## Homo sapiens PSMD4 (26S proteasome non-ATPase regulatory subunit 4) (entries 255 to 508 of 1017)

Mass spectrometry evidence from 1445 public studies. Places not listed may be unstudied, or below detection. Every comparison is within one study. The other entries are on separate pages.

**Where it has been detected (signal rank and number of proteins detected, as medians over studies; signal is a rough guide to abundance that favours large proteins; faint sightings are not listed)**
* BEAS-2B cells; no. 840 of 5100 (2 studies, 480 to 1200)
* blood outgrowth endothelial cells; no. 1100 of 8300 (1 study)
* MDA-MB-231 cells; no. 760 of 4200 (39 studies, middle half 550 to 930)
* germinal vesicle oocytes; no. 920 of 6000 (1 study)
* keratinocytes; no. 750 of 4100 (6 studies, 540 to 900)
* SK-N-SH cells (Homo sapiens with Japanese encephalitis virus); no. 670 of 3200 (1 study)
* SW620 cells; no. 840 of 5000 (6 studies, 480 to 1000)
* OCI-AML5 cells; no. 910 of 5900 (1 study)
* SK-N-SH cells; no. 680 of 3300 (1 study)
* Calu-3 cells; no. 1000 of 7400 (2 studies, 980 to 1100)
* induced hepatocytes; no. 910 of 5900 (1 study)
* ECRF24 cells; no. 690 of 3300 (1 study)
* pluripotent stem cell-derived neurons; no. 760 of 4100 (1 study)
* glioblastoma tumor; no. 670 of 3100 (1 study)
* THP-1 cells; no. 820 of 4600 (18 studies, middle half 660 to 870)
* colon cancer cells; no. 940 of 6100 (1 study)
* mammary epithelial and breast cancer cell lines; no. 790 of 4300 (1 study)
* MIA PaCa-2 cells; no. 860 of 5100 (13 studies, middle half 600 to 1000)
* gingival fibroblasts (Homo sapiens with Human alphaherpesvirus 1); no. 870 of 5200 (1 study)
* melanoma tumor; no. 630 of 2700 (1 study)
* granulosa cells; no. 770 of 4000 (4 studies, 700 to 1200)
* brain microvascular endothelial cells; no. 840 of 4900 (5 studies, 740 to 1100)
* MCF-7 cells; no. 790 of 4200 (35 studies, middle half 510 to 960)
* teratoma; no. 710 of 3400 (1 study)
* LN-229 cells; no. 650 of 2900 (1 study)
* AsPC-1 cells; no. 770 of 4000 (3 studies, 740 to 970)
* NCI-H838 cells; no. 680 of 3100 (1 study)
* cartilage chondrocytes; no. 680 of 3100 (1 study)
* imBMEP-A cells; no. 720 of 3500 (1 study)
* liver endothelial cells; no. 1100 of 8400 (1 study)
* skeletal muscle myotubes; no. 710 of 3400 (2 studies, 480 to 940)
* Hs 766T cells; no. 600 of 2400 (2 studies, 570 to 630)
* cardiac fibroblasts; no. 690 of 3200 (2 studies, 670 to 720)
* U2OS cells; no. 850 of 4800 (20 studies, middle half 680 to 1500)
* skeletal muscle fibers; no. 550 of 2000 (6 studies, 520 to 1200)
* KARPAS-45 cells; no. 720 of 3400 (1 study)
* 22Rv1 cells; no. 880 of 5000 (8 studies, middle half 770 to 1000)
* HCC1937 cells; no. 790 of 4100 (1 study)
* DKFZ-BT40 cells; no. 940 of 5600 (1 study)
* coronary artery endothelial cells; no. 780 of 3900 (4 studies, 470 to 900)
* HSB-2 cells; no. 720 of 3300 (1 study)
* Merkel cell carcinoma xenograft tumor (Homo sapiens with Mus musculus); no. 1300 of 11000 (1 study)
* dermal fibroblasts; no. 910 of 5300 (10 studies, middle half 760 to 1000)
* umbilical vein endothelial cells; no. 800 of 4100 (6 studies, 650 to 1100)
* blood; no. 730 of 3400 (1 study)
* RD cells (Homo sapiens with Enterovirus A71); no. 640 of 2600 (1 study)
* A549 cells (Homo sapiens with Severe acute respiratory syndrome coronavirus 2); no. 800 of 4100 (4 studies, 560 to 990)
* HFF-1 cells; no. 860 of 4700 (4 studies, 640 to 1400)
* glioblastoma; no. 760 of 3600 (7 studies, 580 to 2000)
* CuFi-5 cells; no. 760 of 3700 (1 study)
* H4 neuroglioma cells; no. 740 of 3500 (1 study)
* PSN1 cells; no. 1200 of 8900 (1 study)
* LUHMES cells; no. 870 of 4700 (2 studies, 730 to 1000)
* induced neurons; no. 970 of 5900 (5 studies, 570 to 1600)
* HPAC cells; no. 620 of 2400 (3 studies, 610 to 1300)
* SUIT-2 cells; no. 610 of 2300 (2 studies, 560 to 650)
* KM12C cells; no. 1000 of 6800 (1 study)
* MDA-MB-436 cells; no. 520 of 1600 (1 study)
* iPSC-derived cardiac cells; no. 1100 of 6800 (1 study)
* myoblasts; no. 660 of 2700 (2 studies, 660 to 670)
* OVSAHO cells; no. 900 of 5000 (1 study)
* LPS141 cells; no. 1000 of 6600 (1 study)
* HEL cells; no. 950 of 5500 (1 study)
* SK-MEL-239 cells; no. 880 of 4700 (1 study)
* iPSC-derived neural cells; no. 1200 of 8300 (1 study)
* coronary artery smooth muscle cells; no. 770 of 3600 (2 studies, 760 to 780)
* N/TERT keratinocytes; no. 880 of 4700 (1 study)
* AML cells; no. 980 of 5800 (4 studies, 670 to 1200)
* HEL92.1.7 cells; no. 980 of 5800 (1 study)
* LS174T cells; no. 890 of 4700 (2 studies, 490 to 1300)
* WM-266-4 cells; no. 640 of 2500 (1 study)
* C-28/I2 cells; no. 800 of 3800 (1 study)
* frontal lobe; no. 700 of 3000 (1 study)
* AMO-1 cells; no. 810 of 3900 (2 studies, 800 to 830)
* valve interstitial cells; no. 1100 of 7600 (1 study)
* SUP-T1 cells; no. 670 of 2700 (2 studies, 620 to 720)
* epidermis of skin equivalent; no. 790 of 3700 (1 study)
* iPSC-derived cardiomyocytes; no. 890 of 4600 (8 studies, middle half 780 to 1200)
* liver sinusoidal endothelial cells; no. 1100 of 6800 (1 study)
* RT-112 cells; no. 660 of 2600 (2 studies, 400 to 930)
* bone marrow plasma cells; no. 820 of 3900 (1 study)
* U937 cells; no. 950 of 5400 (6 studies, 760 to 1500)
* skin fibroblasts; no. 830 of 4100 (9 studies, middle half 680 to 950)
* UT-7 cells; no. 1000 of 5900 (1 study)
* A431/CCKBR cells; no. 780 of 3500 (1 study)
* outer foreskin; no. 320 of 600 (1 study)
* right atrium; no. 950 of 5200 (2 studies, 820 to 1100)
* SNU-387 cells; no. 1000 of 6300 (2 studies, 850 to 1200)
* EOL-1 cells; no. 1000 of 5900 (1 study)
* WPMY-1 cells; no. 730 of 3100 (1 study)
* LS1034 cells; no. 1200 of 7900 (1 study)
* SK-N-BE(2) cells (Homo sapiens with Human alphaherpesvirus 3); no. 990 of 5600 (1 study)
* jejunal mucosa; no. 1100 of 6400 (1 study)
* inner foreskin; no. 320 of 580 (1 study)
* HEK293T cells (Homo sapiens with Human immunodeficiency virus 2); no. 380 of 820 (1 study)
* aortic endothelial cells; no. 1000 of 6100 (2 studies)
* RS4;11 cells; no. 1000 of 5800 (1 study)
* HPDE cells; no. 660 of 2500 (1 study)
* pericytes; no. 1100 of 6500 (1 study)
* C1R cells; no. 630 of 2200 (1 study)
* 451Lu cells; no. 830 of 4000 (1 study)
* KG-1a cells; no. 1000 of 6000 (1 study)
* A549 cells (Homo sapiens with Human adenovirus C serotype 5); no. 990 of 5600 (1 study)
* pancreatic stellate cells; no. 680 of 2600 (2 studies, 500 to 860)
* hepatic stellate cells; no. 1100 of 6400 (1 study)
* Ishikawa cells; no. 970 of 5400 (2 studies, 930 to 1000)
* PLB-985 cells; no. 1000 of 5900 (1 study)
* iPSC-derived macrophages; no. 890 of 4500 (4 studies, 420 to 1000)
* Mono-Mac-6 cells; no. 1000 of 6000 (1 study)
* bronchial epithelial cells; no. 800 of 3600 (2 studies, 420 to 1200)
* SIG-M5 cells; no. 1000 of 5800 (1 study)
* SK-OV-3 cells; no. 840 of 3900 (5 studies, 390 to 930)
* colon goblet cells; no. 1100 of 6800 (1 study)
* menstrual blood-derived mesenchymal stem cells; no. 480 of 1300 (1 study)
* 2102Ep cells; no. 760 of 3200 (1 study)
* myospheres; no. 670 of 2500 (1 study)
* MEL202 R625G-DEG cells; no. 1200 of 7900 (1 study)
* kidney organoids; no. 840 of 3800 (2 studies, 530 to 1100)
* HMy2.C1R cells; no. 1200 of 7700 (1 study)
* bone marrow mesenchymal progenitor cells; no. 800 of 3500 (1 study)
* SD-1 cells; no. 1000 of 5700 (1 study)
* RCC4 cells; no. 1100 of 6300 (1 study)
* A-498 cells; no. 1000 of 5300 (2 studies, 740 to 1300)
* colorectal cancer organoids; no. 930 of 4600 (4 studies, 710 to 1100)
* iPSC-derived retinal pigment epithelium; no. 1200 of 7600 (1 study)
* RPE1 cells; no. 760 of 3000 (5 studies, 670 to 800)
* memory T cells; no. 1000 of 5500 (1 study)
* tumor; no. 1100 of 6200 (1 study)
* pancreatic cancer cell lines; no. 820 of 3500 (1 study)
* KURAMOCHI cells; no. 980 of 5100 (1 study)
* KG-1 cells; no. 1100 of 6000 (1 study)
* BT12 cells; no. 670 of 2400 (1 study)
* SiHa cells (Homo sapiens with Human papillomavirus type 16); no. 870 of 3900 (1 study)
* bone marrow stromal cells; no. 740 of 2800 (2 studies, 640 to 830)
* podocytes; no. 710 of 2700 (2 studies, 640 to 790)
* LNCaP cells; no. 980 of 5000 (8 studies, middle half 500 to 1300)
* ALL-SIL cells; no. 800 of 3300 (1 study)
* trophectoderm stem cells; no. 760 of 3000 (1 study)
* MOLM-13 cells; no. 970 of 4800 (4 studies, 560 to 1300)
* NCM460 cells; no. 510 of 1300 (1 study)
* KM12 cells; no. 1000 of 5500 (2 studies, 680 to 1400)
* pancreatic duct-like organoids; no. 1000 of 5200 (2 studies, 580 to 1400)
* Jurkat cells; no. 1000 of 5600 (19 studies, middle half 710 to 1400)
* jejunal enterocytes; no. 1100 of 6200 (1 study)
* ARPE-19 cells; no. 1100 of 6600 (2 studies, 1000 to 1300)
* stem cell-derived islets; no. 960 of 4700 (1 study)
* CFPAC-1 cells; no. 660 of 2200 (2 studies, 650 to 660)
* HK-2 cells; no. 950 of 4600 (2 studies, 910 to 990)
* T cells; no. 860 of 3700 (7 studies, 480 to 1200)
* pluripotent stem cells; no. 1100 of 5600 (1 study)
* internal thoracic artery endothelial cells; no. 770 of 3000 (1 study)
* MelJuSo cells; no. 1000 of 5000 (2 studies, 980 to 1000)
* mobilized peripheral blood CD34+ cells; no. 1300 of 8300 (1 study)
* MM.1S cells; no. 1100 of 5600 (8 studies, middle half 660 to 1200)
* HCCLM3 cells; no. 1100 of 5800 (1 study)
* liver microtissues; no. 510 of 1300 (1 study)
* Capan-2 cells; no. 700 of 2400 (3 studies, 480 to 1400)
* UPMM2 cells; no. 780 of 3000 (1 study)
* U-87 MG cells; no. 1000 of 5200 (4 studies, 740 to 1400)
* SGBS preadipocytes; no. 730 of 2600 (1 study)
* metastatic pancreatic ductal adenocarcinoma tumor; no. 1200 of 7000 (1 study)
* bronchial epithelial cells (Homo sapiens with Severe acute respiratory syndrome-related coronavirus); no. 1000 of 5400 (1 study)
* mammary xenograft tumor (Homo sapiens with Mus musculus); no. 1300 of 8100 (1 study)
* naive B cells; no. 820 of 3300 (2 studies, 530 to 1100)
* ovarian tumor; no. 1200 of 7300 (3 studies, 970 to 1300)
* A549 cells (Homo sapiens with Influenza A virus); no. 1200 of 7100 (4 studies, 810 to 1600)
* KM12SM cells; no. 1200 of 6700 (1 study)
* alveolar type 2 epithelial cells; no. 730 of 2600 (1 study)
* Kasumi-1 cells; no. 960 of 4500 (3 studies, 810 to 1300)
* head and neck squamous cell carcinoma tumor; no. 1400 of 9200 (1 study)
* HFFF-TERT fibroblasts (Homo sapiens with Human betaherpesvirus 5); no. 1200 of 7000 (2 studies, 990 to 1400)
* stem cell-derived cardiomyocyte aggregates; no. 910 of 4000 (1 study)
* peripheral blood AML blasts; no. 1100 of 5500 (1 study)
* fibroblasts; no. 1100 of 5700 (6 studies, 690 to 1500)
* THP-1 cells (Homo sapiens with Semliki Forest virus); no. 1000 of 4900 (1 study)
* SW480 and SW620 cells; no. 880 of 3700 (1 study)
* UPMM3 cells; no. 830 of 3200 (1 study)
* UM-UC-3 cells; no. 940 of 4100 (2 studies, 840 to 1000)
* adipocytes; no. 890 of 3700 (2 studies, 860 to 910)
* SUIT-2.028 cells; no. 610 of 1700 (1 study)
* KGN cells; no. 930 of 4100 (3 studies, 870 to 940)
* HFFF2 cells; no. 1200 of 6700 (1 study)
* CaOV3 cells; no. 1000 of 5000 (1 study)
* Caki-1 cells; no. 690 of 2200 (3 studies, 580 to 710)
* cortical neurons; no. 680 of 2200 (1 study)
* MM6 cells; no. 1100 of 5900 (1 study)
* WaGa cells (Homo sapiens with Merkel cell polyomavirus); no. 950 of 4200 (1 study)
* motor cortex; no. 810 of 3000 (1 study)
* fibroblasts (Homo sapiens with Human betaherpesvirus 5); no. 1200 of 6900 (1 study)
* PL-21 cells; no. 1100 of 5700 (1 study)
* myotubes; no. 740 of 2500 (3 studies, 620 to 950)
* leukemic stem/progenitor cells; no. 1300 of 7800 (1 study)
* Huh1 cells; no. 1100 of 5900 (2 studies, 730 to 1500)
* bladder cancer cell lines; no. 1000 of 4900 (1 study)
* BT-474 cells; no. 1100 of 5800 (4 studies, 630 to 1200)
* H441 cells; no. 1300 of 7600 (3 studies, 1200 to 1400)
* tumor-associated macrophages; no. 1000 of 4700 (2 studies, 850 to 1200)
* PL45 cells; no. 740 of 2500 (1 study)
* adipose-derived stem cells; no. 830 of 3100 (1 study)
* peripheral blood leukemia cells; no. 1100 of 5600 (3 studies, 1000 to 1100)
* Huh-7 Lunet cells; no. 780 of 2700 (1 study)
* peripheral blood leukocytes; no. 960 of 4100 (1 study)
* primary hepatocytes; no. 1100 of 4900 (3 studies, 980 to 1400)
* C3A cells; no. 880 of 3400 (1 study)
* LNCaP-abl cells; no. 650 of 1900 (1 study)
* HepaRG cells; no. 710 of 2200 (3 studies, 570 to 790)
* soleus muscle; no. 1000 of 4700 (2 studies, 750 to 1300)
* placenta barrier model; no. 1300 of 7000 (1 study)
* HepG2 cells; no. 1200 of 5800 (21 studies, middle half 790 to 1600)
* DU145 cells; no. 1200 of 6200 (2 studies, 980 to 1400)
* cytotrophoblast progenitor cells; no. 810 of 2900 (1 study)
* AGS cells; no. 1100 of 5300 (3 studies, 1000 to 1500)
* PC-3 cells; no. 1100 of 5200 (9 studies, middle half 650 to 1200)
* liver spheroids; no. 1200 of 5900 (1 study)
* LM3 cells; no. 1100 of 5300 (1 study)
* bone marrow mesenchymal stromal cells; no. 1100 of 4800 (2 studies, 1000 to 1100)
* MKL-1 cells (Homo sapiens with Merkel cell polyomavirus); no. 960 of 3900 (1 study)
* iPSC-derived microglia; no. 1100 of 4800 (4 studies, 810 to 1300)
* monocytes; no. 820 of 2900 (4 studies, 550 to 950)
* bronchial epithelial cells (Homo sapiens with Severe acute respiratory syndrome coronavirus 2); no. 1100 of 5400 (1 study)
* endothelial cells; no. 1000 of 4300 (1 study)
* OMM2.5 cells; no. 890 of 3400 (1 study)
* medulloblastoma; no. 1300 of 7700 (2 studies, 1200 to 1500)
* SET-2 cells; no. 1200 of 5900 (1 study)
* NLF cells; no. 920 of 3600 (1 study)
* LGG275 astrocytoma cells; no. 1100 of 5300 (1 study)
* HaCaT cells; no. 960 of 3900 (7 studies, 460 to 1300)
* testicular peritubular cells; no. 520 of 1200 (1 study)
* HEK293T cells (Homo sapiens with Human immunodeficiency virus 1); no. 430 of 800 (1 study)
* Huh7 cells (Homo sapiens with Zika virus); no. 660 of 1800 (1 study)
* U1 cells (Homo sapiens with Human immunodeficiency virus 1); no. 1200 of 6400 (1 study)
* placenta; no. 700 of 2100 (2 studies, 650 to 750)
* low-grade serous ovarian carcinoma cell lines; no. 1100 of 5500 (1 study)
* differentiated SH-SY5Y cells; no. 560 of 1300 (1 study)
* HFF-1 cells (Homo sapiens with Human betaherpesvirus 5); no. 1100 of 5100 (1 study)
* colon organoids; no. 900 of 3300 (3 studies, 520 to 1600)
* naive T cells; no. 1100 of 5400 (1 study)
* NBL-S cells; no. 970 of 3900 (1 study)
* 786-O cells; no. 680 of 1900 (2 studies, 670 to 690)
* enteroids; no. 1200 of 6300 (1 study)
* Huh7 cells (Homo sapiens with SARS coronavirus); no. 1300 of 6500 (1 study)
* GSC456 glioblastoma stem cells; no. 1300 of 7000 (1 study)
* iPSC-derived neural stem cells (Homo sapiens with Zika virus); no. 610 of 1500 (1 study)
* CD4+ CAR-T cells; no. 1100 of 5100 (1 study)
* saliva; no. 540 of 1200 (1 study)
* mesenchymal stem cells; no. 1100 of 4800 (4 studies, 690 to 1200)
* lung tumor; no. 1100 of 4700 (5 studies, 850 to 1800)
* left atrium; no. 1200 of 5300 (1 study)
* DKFZ-BT66 cells; no. 1200 of 5700 (1 study)
* BE(2)-C cells; no. 1200 of 5400 (2 studies, 890 to 1500)
* ERα-CALUX cells; no. 1100 of 4700 (1 study)
* HSMM-C3 cells; no. 1000 of 4100 (1 study)
* lymphoblastoid cells; no. 960 of 3600 (2 studies, 800 to 1100)
* iPS cells; no. 990 of 3800 (4 studies, 490 to 1100)